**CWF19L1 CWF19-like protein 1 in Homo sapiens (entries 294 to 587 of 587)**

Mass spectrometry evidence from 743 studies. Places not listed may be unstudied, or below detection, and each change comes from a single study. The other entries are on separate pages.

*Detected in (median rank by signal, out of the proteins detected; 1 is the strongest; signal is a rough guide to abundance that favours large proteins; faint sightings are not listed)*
• HBEC3-KT cells	rank 2500 of 4600 (1 study)
• induced pluripotent stem cells	rank 3200 of 7700 (14 studies, middle half 2900 to 3700)
• HPNE cells	rank 2600 of 4900 (1 study)
• monocytes (Homo sapiens with Zika virus)	rank 2000 of 2800 (1 study)
• prostate cancer cells	rank 3400 of 8400 (2 studies, 3300 to 3400)
• trophoblast stem cells	rank 2700 of 5200 (2 studies, 2600 to 2700)
• 92-1 cells	rank 2000 of 2900 (1 study)
• SK-OV-3 cells	rank 2600 of 4900 (1 study)
• MDA-MB-231 cells	rank 2800 of 5900 (19 studies, middle half 2300 to 3500)
• KURAMOCHI cells	rank 2600 of 5100 (1 study)
• gastric cancer cell lines	rank 3200 of 7500 (1 study)
• blood neutrophils	rank 2300 of 4000 (6 studies, 1100 to 2800)
• skull bone marrow	rank 2400 of 4300 (1 study)
• esophagus	rank 2800 of 5800 (3 studies, 830 to 3800)
• EBC-1 cells	rank 3100 of 7100 (1 study)
• colon cancer cells	rank 2900 of 6100 (1 study)
• colon organoids	rank 3200 of 7500 (1 study)
• U-87 MG cells	rank 3300 of 7900 (2 studies, 3100 to 3500)
• SU.86.86 cells	rank 3300 of 7900 (1 study)
• prostate tumor orthograft (Homo sapiens with Mus musculus)	rank 2000 of 3000 (1 study)
• RERF-LC-KJ cells	rank 2100 of 3300 (1 study)
• H441 cells	rank 3300 of 7700 (2 studies, 3200 to 3400)
• MD55A3 cells	rank 3300 of 7700 (1 study)
• foreskin fibroblasts	rank 3600 of 9000 (1 study)
• iPSC-derived cardiac cells	rank 3100 of 6800 (1 study)
• N/TERT keratinocytes	rank 2600 of 4700 (1 study)
• fibroblasts	rank 3200 of 7300 (3 studies, 3100 to 4000)
• monocytes	rank 2200 of 3400 (2 studies, 2000 to 2400)
• HCC1937 cells	rank 2400 of 4100 (1 study)
• placenta barrier model	rank 3200 of 7000 (1 study)
• LS1034 cells	rank 3400 of 7900 (1 study)
• brain microvascular endothelial cells	rank 2700 of 5100 (4 studies, 2600 to 3800)
• keratinocytes	rank 2500 of 4200 (2 studies, 2300 to 2600)
• OCI-AML3 cells	rank 2500 of 4300 (3 studies, 1200 to 2600)
• lung endothelial cells	rank 3500 of 8500 (1 study)
• PL-21 cells	rank 2900 of 5700 (1 study)
• telencephalic organoids	rank 2900 of 5900 (1 study)
• Calu-3 cells	rank 3300 of 7400 (2 studies, 2800 to 3800)
• BE(2)-C cells	rank 2800 of 5400 (2 studies, 2200 to 3500)
• lentoid bodies	rank 3600 of 8700 (1 study)
• OV81.2 cells	rank 3200 of 7200 (1 study)
• conventional CD4+ T cells	rank 2100 of 3000 (1 study)
• kidney endothelial cells	rank 3500 of 8500 (1 study)
• ACHN cells	rank 2200 of 3400 (1 study)
• liver endothelial cells	rank 3500 of 8400 (1 study)
• peripheral blood AML blasts	rank 2900 of 5500 (1 study)
• double-positive cells	rank 2900 of 5800 (1 study)
• DAOY cells	rank 3000 of 5900 (2 studies, 2400 to 3500)
• Huh7 cells (Homo sapiens with SARS coronavirus)	rank 3100 of 6500 (1 study)
• imBMEP-A cells	rank 2300 of 3500 (1 study)
• melanoma	rank 3300 of 7400 (2 studies, 2200 to 4500)
• C-28/I2 cells	rank 2400 of 3800 (1 study)
• monocyte-derived macrophages	rank 3000 of 5800 (4 studies, 1800 to 4500)
• fibroblasts (Homo sapiens with Murine respirovirus)	rank 3300 of 7300 (1 study)
• acute myeloid leukemia cells	rank 2600 of 4300 (1 study)
• colorectal cancer organoids	rank 3100 of 6300 (2 studies, 2400 to 3800)
• umbilical vein endothelial cells	rank 3000 of 5900 (2 studies, 2600 to 3500)
• synovial membrane	rank 3300 of 7000 (1 study)
• iPSC-derived astrocytes (Homo sapiens with JC polyomavirus)	rank 3400 of 7600 (1 study)
• ovarian tumor	rank 3400 of 7300 (3 studies, 2000 to 4000)
• 22Rv1 cells	rank 3000 of 6000 (5 studies, 2000 to 3700)
• neurons	rank 3000 of 5800 (1 study)
• fibroblasts (Homo sapiens with Human betaherpesvirus 5)	rank 3300 of 6900 (1 study)
• Ewing sarcoma xenograft tumors (Homo sapiens with Mus musculus)	rank 3000 of 5600 (1 study)
• differentiated neural progenitor cells	rank 3100 of 5900 (1 study)
• tonsil	rank 2800 of 5000 (1 study)
• HCT-15 cells	rank 3100 of 5900 (2 studies, 2000 to 4100)
• SK-MEL-2 cells	rank 3200 of 6600 (1 study)
• MFM223 and MDA-MB-231 cells	rank 3300 of 6900 (1 study)
• HLE-B3 cells	rank 2700 of 4600 (1 study)
• CD8+ CAR-T cells	rank 3200 of 6400 (1 study)
• colorectal tumor	rank 3600 of 8000 (2 studies, 2800 to 4500)
• lung	rank 4000 of 9800 (2 studies, 3800 to 4200)
• GAMG cells	rank 3400 of 7000 (2 studies, 2900 to 3900)
• dentate gyrus	rank 2800 of 4900 (1 study)
• ARPE-19 cells	rank 3300 of 6600 (2 studies, 2800 to 3800)
• cardiac organoids	rank 3300 of 6600 (1 study)
• HEL92.1.7 cells	rank 3100 of 5800 (1 study)
• mesenchymal stem cells	rank 3500 of 7200 (2 studies, 3100 to 3900)
• T2 cells	rank 2800 of 4700 (1 study)
• TT cells	rank 3700 of 8100 (1 study)
• luminal progenitor cells	rank 3200 of 5800 (1 study)
• SW1990 cells	rank 3500 of 7000 (1 study)
• cardiac endothelial cells	rank 3800 of 8400 (1 study)
• limbal epithelial stem cells	rank 2700 of 4100 (1 study)
• NCI-H2030 cells	rank 3100 of 5600 (2 studies, 2900 to 3400)
• breast	rank 3400 of 6600 (2 studies, 2200 to 4700)
• LNCaP cells	rank 3400 of 6300 (5 studies, 2400 to 4100)
• iPSC-derived cardiomyocytes	rank 3400 of 6400 (4 studies, 2500 to 4000)
• patient-derived tumoroids	rank 3500 of 6600 (1 study)
• osteosarcoma cells	rank 3600 of 7100 (1 study)
• skin	rank 3100 of 5300 (2 studies, 2700 to 3500)
• blood outgrowth endothelial cells	rank 3900 of 8300 (1 study)
• HFFF2 cells (Homo sapiens with Human betaherpesvirus 5)	rank 3500 of 6800 (1 study)
• THP-1 macrophages	rank 3200 of 5500 (5 studies, 2000 to 3500)
• pancreatic tumor	rank 3900 of 8200 (2 studies, 3700 to 4100)
• NT2-D1 cells	rank 3000 of 4800 (1 study)
• retinal pigment epithelium	rank 3600 of 7100 (1 study)
• intestinal epithelial cell monolayers	rank 3200 of 5500 (1 study)
• SaOS-2 cells	rank 3600 of 7000 (1 study)
• H9 embryonic stem cells	rank 2900 of 4600 (1 study)
• endothelial colony forming cells	rank 4000 of 8300 (1 study)
• skin tumor	rank 3500 of 6500 (1 study)
• induced neurons	rank 3800 of 7600 (3 studies, 2400 to 4100)
• nasal mucosa	rank 2800 of 4000 (1 study)
• A549 cells (Homo sapiens with Human adenovirus C serotype 5)	rank 3300 of 5600 (1 study)
• WaGa cells (Homo sapiens with Merkel cell polyomavirus)	rank 2800 of 4000 (1 study)
• ovarian carcinoma	rank 2900 of 4400 (1 study)
• LS174T cells	rank 3000 of 4700 (2 studies, 1900 to 4200)
• HEL cells	rank 3300 of 5500 (1 study)
• LPS141 cells	rank 3600 of 6600 (1 study)
• A549-ACE2 cells (Homo sapiens with Severe acute respiratory syndrome-related coronavirus)	rank 3400 of 5700 (1 study)
• blastocyst	rank 3400 of 5800 (1 study)
• iPSC-derived midbrain progenitor cells	rank 3700 of 6700 (1 study)
• cerebral organoids	rank 3800 of 7200 (4 studies, 3100 to 4500)
• stem cell-derived islets	rank 3100 of 4700 (1 study)
• HUVEC-CS cells	rank 3500 of 5900 (1 study)
• pancreas	rank 3600 of 6300 (2 studies, 3000 to 4200)
• iPSC-derived retinal pigment epithelium	rank 4000 of 7600 (1 study)
• colorectal adenoma	rank 3600 of 6300 (2 studies, 2700 to 4500)
• pancreatic islets	rank 3800 of 6900 (1 study)
• iPSC-derived macrophages	rank 3300 of 5300 (1 study)
• head and neck squamous cell carcinoma tumor	rank 4400 of 9200 (1 study)
• LM3 cells	rank 3400 of 5300 (1 study)
• tumor pericytes	rank 3500 of 5600 (1 study)
• colon	rank 3500 of 5800 (2 studies, 2600 to 4400)
• LX-2 cells	rank 4000 of 7300 (2 studies)
• glioblastoma cells	rank 4300 of 8700 (2 studies, 2500 to 6100)
• liver	rank 3900 of 7000 (3 studies, 2800 to 4200)
• MEG-01 cells	rank 4000 of 7300 (2 studies, 3000 to 5000)
• CD4+ T cells	rank 4100 of 7700 (2 studies, 3900 to 4400)
• microglia	rank 4000 of 7200 (1 study)
• iPSC-derived myoblasts	rank 3600 of 5700 (1 study)
• pancreatic neuroendocrine neoplasm	rank 4000 of 7000 (1 study)
• VCaP cells	rank 4000 of 7100 (1 study)
• SKOV3-IP1 cells	rank 3800 of 6300 (1 study)
• giant cell tumor of bone cells	rank 4000 of 7000 (1 study)
• HFF-1 cells	rank 4100 of 7200 (2 studies, 3700 to 4400)
• bone marrow mesenchymal stem cells	rank 4100 of 7100 (1 study)
• PEO1 cells	rank 3900 of 6300 (1 study)
• kidney tubules	rank 3400 of 5000 (1 study)
• embryoid bodies	rank 4200 of 7200 (1 study)
• breast tumor	rank 3700 of 5800 (2 studies, 2900 to 4500)
• EGI-1 cells	rank 3700 of 5800 (1 study)
• iPSC-derived endothelial cells	rank 4000 of 6700 (1 study)
• stem cell-derived cerebral organoids	rank 3700 of 5600 (1 study)
• transplanted colon organoids	rank 4100 of 6700 (1 study)
• kidney tubulointerstitium	rank 4100 of 6800 (1 study)
• IMR-90 cells	rank 4300 of 7500 (1 study)
• WM239A cells	rank 4200 of 7200 (1 study)
• metastatic pancreatic ductal adenocarcinoma tumor	rank 4200 of 7000 (1 study)
• induced hepatocytes	rank 3900 of 5900 (1 study)
• iPSC-derived astrocytes	rank 4200 of 6900 (2 studies, 4100 to 4300)
• pericytes	rank 4100 of 6500 (1 study)
• enteroids	rank 4100 of 6300 (1 study)
• liver sinusoidal endothelial cells	rank 4200 of 6800 (1 study)
• RCC4 cells	rank 4100 of 6300 (1 study)
• choroid plexus organoids	rank 4100 of 6300 (1 study)
• cholangiocytes	rank 4500 of 7500 (1 study)
• anterior lens capsule	rank 3800 of 5500 (1 study)
• articular chondrocytes	rank 4400 of 7200 (1 study)
• VL-17A cells	rank 4100 of 6100 (1 study)
• pericytes (Homo sapiens with Severe acute respiratory syndrome coronavirus 2)	rank 4300 of 6500 (1 study)
• liver metastasis	rank 4400 of 7000 (1 study)
• pericytes (Homo sapiens with Human immunodeficiency virus 1 with Severe acute respiratory syndrome coronavirus 2)	rank 4300 of 6500 (1 study)
• skin organoid epidermis	rank 4500 of 7100 (1 study)
• dermal fibroblasts	rank 4400 of 6400 (3 studies, 3200 to 5600)
• iPSC-derived midbrain dopaminergic neurons	rank 4500 of 6800 (2 studies, 4300 to 4700)
• iPSC-derived neurons	rank 4600 of 6900 (5 studies, 3100 to 4700)
• prefrontal cortex	rank 5100 of 8500 (1 study)
• HFFF2 cells	rank 4600 of 6700 (1 study)
• OV231 cells	rank 4800 of 7200 (1 study)
• osteoblasts	rank 4900 of 7100 (1 study)
• kidney tubular epithelial cells	rank 6400 of 9200 (1 study)

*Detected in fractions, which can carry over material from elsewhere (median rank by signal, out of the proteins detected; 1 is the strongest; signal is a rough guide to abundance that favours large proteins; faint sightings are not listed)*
• fibroblasts, nucleus	rank 620 of 6600 (1 study)
• fibroblasts, nucleus (Homo sapiens with Murine respirovirus)	rank 650 of 6600 (1 study)
• PC-3 cells, extracellular vesicles	rank 770 of 3600 (1 study)
• Jurkat cells, extracellular vesicles	rank 810 of 3600 (1 study)
• SU-DHL-5 cells, chromatin	rank 960 of 3400 (1 study)
• HEK293 cells, soluble fraction	rank 1100 of 4200 (1 study)
• fibroblasts, cytosol	rank 1600 of 6100 (1 study)
• fibroblasts, cytosol (Homo sapiens with Murine respirovirus)	rank 1600 of 5900 (1 study)
• fibroblasts, organelles	rank 2000 of 6700 (1 study)

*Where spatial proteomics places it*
• nucleus	U2OS cells, NCI-H1568 cells, NCI-H1975 cells, NCI-H2009 cells, NCI-H727 cells, Flp-In 293 cells, CFBE41o- cells

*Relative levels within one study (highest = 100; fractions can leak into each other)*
• T47D cells 100, CAL-51 cells 79, HCC1143 cells 76, SUM149PT cells 59, down to BT-20 cells 34
• Kasumi-1 cells 100, HL-60 cells 91, U-937 cells 79, NB4 cells 79, down to HEL92.1.7 cells 31
• HEK293T cells 100, Jurkat cells 92, SK-N-AS cells 74, CAL-33 cells 49
• Jurkat cells 100, A431 cells 85, NCI-H2030 cells 73, MCF7 cells 72, down to BLM cells 31
• AsPC-1 cells 100, MIA PaCa-2 cells 97, PANC-1 cells 91, HPAC cells 85, down to SW1990 cells 36
• CaOV3 cells 100, NIH:OVCAR-3 cells 99, OVSAHO cells 98, ES-2 cells 92, down to SK-OV-3 cells 35

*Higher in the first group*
• heat shock vs control [crude chromatin fraction of human HEK293 cells]: 3x (n=3)
• heat shock followed by recovery vs control [crude chromatin fraction of human HEK293 cells]: 2.6x (n=3)
• PSTK knockout vs wild type [human HT-1080 cells]: 2.7x (n=5)
• day 4 vs day 0 of neuronal differentiation [H9 human embryonic stem cells differentiating into induced neurons by NGN2 induction]: 1.3x (n=2)
• day 8 vs day 0 of neuronal differentiation [H9 human embryonic stem cells differentiating into induced neurons by NGN2 induction]: 1.5x (n=2)
• day 10 vs day 0 of neuronal differentiation [H9 human embryonic stem cells differentiating into induced neurons by NGN2 induction]: 1.4x (n=2)
• iPSC 201B7 vs parental dermal fibroblasts [human induced pluripotent stem cells 201B7 vs human dermal fibroblasts HDF1388 in culture]: 2.6x (n=3)
• chronic BRAF-inhibitor resistant vs parental, both DMSO-treated [human K029A melanoma cells]: 1.4x (n=3)
• hepatocellular carcinoma tumor vs adjacent non-tumor tissue [liver tissue from patients with hepatocellular carcinoma]: 3.4x (n=124)
• TA shRNA knockdown vs wild type (10 days) [human MKL-1 Merkel cell carcinoma cells]: 1.5x (n=3)
• 100 nM crenolanib vs DMSO control [extracellular vesicles secreted by human MOLM-14 acute myeloid leukemia cells]: 1.4x (n=3)
• 10 nM crenolanib plus 50 nM HPI-1 vs DMSO control [extracellular vesicles secreted by human MOLM-14 acute myeloid leukemia cells]: 1.3x (n=3)
• 5 uM brequinar (7 days) vs DMSO [human PaTu-8902 pancreatic cancer cells]: 1.6x (n=3)
• 48 h after enzymatic dissociation vs undissociated monolayer [human induced pluripotent stem cell-derived retinal pigment epithelium monolayers]: 1.3x (n=3)

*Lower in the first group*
• 6 Gy irradiation (48 h) vs untreated, in PBRM1 knockout cells [human 1BR3-hTERT immortalized fibroblasts]: 1.4x (n=2)
• 22Rv1 prostate cancer cells vs benign RWPE-1 cells, both in MEM [human 22Rv1 prostate cancer cells vs human RWPE-1 benign prostate epithelial cells]: 2x (n=3)
• bleomycin (60 ug/mL, 72 h) vs DMSO control [human A549 lung adenocarcinoma cells]: 1.5x (n=5)
• EBV infection (4 days) vs uninfected [primary B cells isolated from human peripheral blood and cultured]: 1.4x (n=3)
• EBV infection (7 days) vs uninfected [primary B cells isolated from human peripheral blood and cultured]: 1.3x (n=3)
• EBV infection (14 days) vs uninfected [primary B cells isolated from human peripheral blood and cultured]: 1.4x (n=3)
• EBV infection (28 days) vs uninfected [primary B cells isolated from human peripheral blood and cultured]: 1.5x (n=3)
• 48 h after BCR stimulation vs before stimulation [primary chronic lymphocytic leukemia B cells from peripheral blood of patients, cultured ex vivo]: 1.7x (n=6)
• 96 h after BCR stimulation vs before stimulation [primary chronic lymphocytic leukemia B cells from peripheral blood of patients, cultured ex vivo]: 1.7x (n=6)
• cortical organoids (IDMA medium) vs undifferentiated iPSCs [10-week cortical organoids differentiated from human induced pluripotent stem cells vs human induced pluripotent stem cells (UCLiOO017-A-1 line)]: 2.6x (n=3)
• STM METTL3 inhibitor vs DMSO [cultured human cells]: 1.3x (n=4)
• 60 days of differentiation vs undifferentiated stem cells [human neocortex-derived neuroepithelial stem cell cultures]: 1.7x (n=3)
• 90 days of differentiation vs undifferentiated stem cells [human neocortex-derived neuroepithelial stem cell cultures]: 2.5x (n=3)
• 120 days of differentiation vs undifferentiated stem cells [human neocortex-derived neuroepithelial stem cell cultures]: 2.1x (n=2)
• WEHI-092 (10 µM, 6 h) vs DMSO [human DLD-1 colorectal cancer cells]: 1.6x (n=5)
• WEHI-092 (6 h) vs DMSO [human DLD-1 colorectal adenocarcinoma cells]: 1.6x (n=5)
• Barrett's esophagus vs normal esophagus [esophageal biopsies from humans]: 6.7x (n=5)
• YRDC knockdown vs control knockdown, both in high threonine medium [human GSC456 glioblastoma stem cells]: 1.3x (n=4)
• PFN1 overexpression vs empty vector [human NCI-H1299 lung adenocarcinoma cells]: 1.7x (n=3)
• chronic heat stress 39 °C for 4 days vs 37 °C, wild type [human HEK293T cells]: 1.7x (n=3)
• chronic heat stress 39 °C for 4 days vs 37 °C, Hsp90α knockout [human HEK293T cells]: 1.7x (n=3)
• chronic heat stress 39 °C for 4 days vs 37 °C, Hsp90β knockout [human HEK293T cells]: 1.6x (n=3)
• ionizing radiation-induced senescence vs proliferating cells [human hTERT RPE-1 retinal pigment epithelial cells]: 5.4x (n=4)
• day 7 vs day 0 of differentiation [human imBMEP-A immortalized bone marrow erythroid progenitor cells]: 3.1x (n=8)
• replicative senescent vs proliferative [NP-40-insoluble fraction of human IMR90 lung fibroblasts]: 1.6x (n=4)
• replicative senescent vs proliferative, both ATP-supplemented [NP-40-insoluble fraction of human IMR90 lung fibroblasts]: 1.6x (n=4)
• replicative senescent vs proliferative, both ATP-supplemented [NP-40-soluble fraction of human IMR90 lung fibroblasts]: 1.5x (n=4)
• replicative senescent vs proliferative [total lysate of human IMR90 lung fibroblasts]: 1.5x (n=4)
• Inflachromene (5 days) vs untreated [proliferative early-passage human IMR90 lung fibroblasts]: 2.3x (n=3)
• DMAG-17 (3 days) vs untreated [proliferative early-passage human IMR90 lung fibroblasts]: 1.8x (n=3)
• serum starvation (0.01% FBS, 1 day) vs complete medium [proliferative early-passage human IMR90 lung fibroblasts]: 2x (n=3)
• induced hepatocytes vs iPSCs, both control [induced hepatocytes differentiated from human iPSCs in culture vs human induced pluripotent stem cells]: 1.9x (n=5)
• day 7 of neuronal induction vs undifferentiated iPSCs [human iPSC-derived cells carrying doxycycline-inducible NGN2, cultured feeder-free]: 2x (n=3)
• day 14 of neuronal induction vs undifferentiated iPSCs [human iPSC-derived cells carrying doxycycline-inducible NGN2, cultured feeder-free]: 2.5x (n=3)
• day 10 of neuronal differentiation vs undifferentiated iPSCs [human KOLF2.1J iPSCs differentiated into neurons in culture]: 2.1x (n=5)
• day 14 of neuronal differentiation vs undifferentiated iPSCs [human KOLF2.1J iPSCs differentiated into neurons in culture]: 2.4x (n=5)
• day 21 of neuronal differentiation vs undifferentiated iPSCs [human KOLF2.1J iPSCs differentiated into neurons in culture]: 2.9x (n=5)
• day 28 of neuronal differentiation vs undifferentiated iPSCs [human KOLF2.1J iPSCs differentiated into neurons in culture]: 3.9x (n=5)
• day 5 vs day 0 of doxycycline-induced NGN3 differentiation [human NGN3-inducible iPSC-derived neurons (NGN3m line) differentiated in culture]: 1.7x (n=3)
• day 5 vs day 3 of doxycycline-induced NGN3 differentiation [human NGN3-inducible iPSC-derived neurons (NGN3m line) differentiated in culture]: 2x (n=3)
• day 11 of differentiation vs day 0 iPSCs [human Ff-I01 iPSCs differentiated into hepatocyte-like cells in 2D culture]: 1.6x (n=3)
• day 13 of differentiation vs day 0 iPSCs [human Ff-I01 iPSCs differentiated into hepatocyte-like cells in 2D culture]: 2.4x (n=3)
• day 17 of differentiation vs day 0 iPSCs [human Ff-I01 iPSCs differentiated into hepatocyte-like cells in 2D culture]: 3.4x (n=2)
• day 21 of differentiation vs day 0 iPSCs [human Ff-I01 iPSCs differentiated into hepatocyte-like cells in 2D culture]: 2.6x (n=3)
• differentiation day 4 (96 h) vs proliferating myoblasts (day -1) [immortalized human KM155C25 skeletal muscle satellite cells]: 1.3x (n=3)
• LNCaP prostate cancer cells vs benign RWPE-1 cells, both in MEM [human LNCaP prostate cancer cells vs human RWPE-1 benign prostate epithelial cells]: 1.9x (n=3)
• day 15 of differentiation vs day 0, wild type [human LUHMES cells differentiated towards neurons in culture]: 1.5x (n=3)
• FGF2 (24 h) vs control [human MCF-7 breast cancer cells]: 1.8x (n=3)
• FGF4 (24 h) vs control [human MCF-7 breast cancer cells]: 1.5x (n=3)
• palbociclib (7 days) vs DMSO, in serum-containing medium [human MDA-MB-231 breast cancer cells]: 1.5x (n=2)
• palbociclib (7 days) vs DMSO, serum-free medium for the last 24 h [human MDA-MB-231 breast cancer cells]: 1.6x (n=3)
• RMC-7977 (168 h) vs DMSO [human PANC-1 pancreatic cancer cells]: 1.5x (n=3)
• PC3 prostate cancer cells vs benign RWPE-1 cells, both in MEM [human PC3 prostate cancer cells vs human RWPE-1 benign prostate epithelial cells]: 2.6x (n=3)
• STAU1 knockdown vs control [human RD embryonal rhabdomyosarcoma cells]: 1.6x (n=3)
• day 8 vs day 0 of neuronal induction, 2D culture [human ReNcell neural stem cells differentiated into neurons]: 1.7x (n=2)
• day 18 vs day 0 of neuronal induction, 2D culture [human ReNcell neural stem cells differentiated into neurons]: 2.4x (n=2)
• day 8 vs day 0 of neuronal induction, 3D culture [human ReNcell neural stem cells differentiated into neurons]: 1.6x (n=2)
• day 18 vs day 0 of neuronal induction, 3D culture [human ReNcell neural stem cells differentiated into neurons]: 1.7x (n=2)
• palbociclib 6 days vs 2 days [human RPE1 cells arrested in G1 with palbociclib]: 1.5x (n=3)
• retinoic acid in 10% FBS for 6 days vs undifferentiated [human SH-SY5Y neuroblastoma cells]: 1.8x (n=3)
• differentiation for 10 days vs undifferentiated, wild type [human SH-SY5Y neuroblastoma cells]: 1.7x (n=3)
• FB23-2 (8 µM, 24 h) vs DMSO [patient-derived SU-DIPGXIII diffuse midline glioma cells]: quantified only in DMSO control (n=3)
• aging vs control [human WI-38 fibroblast cells]: 2.5x

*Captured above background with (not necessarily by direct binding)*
• BirA-ADAR1 p110 EAA mutant vs BirA-GFP, both poly(I:C) treated [BioID proximity-labeling pull-downs from human Flp-In T-REx 293 cells]: quantified only in p110 EAA poly(I:C) (n=3)
• RBM42-APEX2 pull-down vs parental control without APEX2, both etoposide-treated [streptavidin pull-downs of biotinylated nuclear proteins from human HCT116 cells]: quantified only in RBM42-APEX2 etoposide (n=3)
• full-length RNPS1-TurboID vs NLS-TurboID control [streptavidin pull-downs of biotinylated proteins from human HEK293 Flp-In T-REx cells expressing FLAG-TurboID constructs]: quantified only in RNPS1 full-length (n=4)
• FLAG-SCRIB pull-down vs control pull-down [anti-FLAG pull-downs from human HEK293T cells]: quantified only in SCRIB bait (n=9)
• ZBTB11-GFP pull-down vs GFP alone [anti-GFP chromatin pull-downs from human HEK293T cells with doxycycline-induced GFP-tagged protein]: quantified only in ZBTB11-GFP (n=2)
• nucleosome pull-down vs empty beads [streptavidin-bead pull-downs from human HEK293T cell lysate]: 16x (n=3)
• chromatosome (unmodified H1.2) pull-down vs empty beads [streptavidin-bead pull-downs from human HEK293T cell lysate]: 9x (n=3)
• split TurboID tau repeat domain proximity labeling vs mock transfection [streptavidin pull-downs of biotinylated proteins from human HEK293T cells]: quantified only in split TurboID TauRD (n=6)
• APEX2-lamin A fusion vs free APEX2 [streptavidin pull-downs of biotinylated proteins from live human HEK293T cells expressing APEX2 constructs]: 2.5x (n=4)
• StcE E447D pull-down vs unenriched lysate [StcE E447D mucin pull-downs from human K562 leukemia cell lysate vs human K562 leukemia cell lysate]: 6.8x (n=3)
• TRF2 ChIP vs IgG ChIP [anti-telomere-factor ChIP pull-downs of crosslinked chromatin from human U2OS cells]: 2.5x (n=4)
• TurboID-TAp53β pull-down vs TurboID alone [streptavidin pull-downs from human U2OS Flp-In T-REx cells expressing TurboID fusions, induced with tetracycline for 24 h]: quantified only in TAp53β (n=3)
• TurboID-Δ133p53α pull-down vs TurboID alone [streptavidin pull-downs from human U2OS Flp-In T-REx cells expressing TurboID fusions, induced with tetracycline for 24 h]: quantified only in Δ133p53α (n=3)
• TurboID-Δ40p53α pull-down vs TurboID alone [streptavidin pull-downs from human U2OS Flp-In T-REx cells expressing TurboID fusions, induced with tetracycline for 24 h]: quantified only in Δ40p53α (n=3)

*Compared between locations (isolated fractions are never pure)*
• cancer-associated fibroblasts vs cancer cell lines [Homo sapiens]: 1.5x lower (n=3)
• HCT116 vs HCT15 cells, both with BSA vehicle [Homo sapiens]: 1.6x higher (n=6)
• nuclear fraction vs cytoplasmic fraction [Homo sapiens HEK293F cells]: 1.5x higher (n=4)
• HT-29 cells vs iPSCs [Homo sapiens]: 1.5x higher (n=3)
• KURAMOCHI vs OVSAHO cells [Homo sapiens]: 2.6x lower (n=6)
• KURAMOCHI vs NIHOVCAR3 cells [Homo sapiens]: 2.6x lower (n=6)
• KURAMOCHI vs CAOV3 cells [Homo sapiens]: 2.7x lower (n=6)
• low-density vs normal-density neutrophils, both after surgery [Homo sapiens]: 11x lower (n=4)
• nucleus vs whole cell input [human neural stem cells]: 1.6x higher (n=4)
• nucleus vs cytosol [human neural stem cells]: 1.8x higher (n=4)
• hSYN1::dTomato+ neurons vs SOX2::EGFP+ progenitors at day 40 [Homo sapiens]: 1.4x lower (n=3)
• ductal organoids vs exocrine tissue [Homo sapiens]: 4.6x lower (n=2)
• RKO cells vs iPSCs [Homo sapiens]: 1.4x higher (n=3)